== ZEAMMB73_Zm00001d018555 – Homoserine kinase in Zea mays [B4FKF4] ==

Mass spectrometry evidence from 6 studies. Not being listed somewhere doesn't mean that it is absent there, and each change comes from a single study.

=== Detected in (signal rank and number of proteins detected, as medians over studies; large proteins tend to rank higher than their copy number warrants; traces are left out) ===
leaf; no. 470 of 1700 (1 study)
root; no. 540 of 2200 (3 studies, 440 to 1300)
root (Zea mays with Herbaspirillum seropedicae); no. 640 of 1000 (1 study)

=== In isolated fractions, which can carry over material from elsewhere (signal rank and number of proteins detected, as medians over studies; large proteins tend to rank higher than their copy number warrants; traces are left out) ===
leaf, depleted of abundant proteins; no. 510 of 2100 (1 study)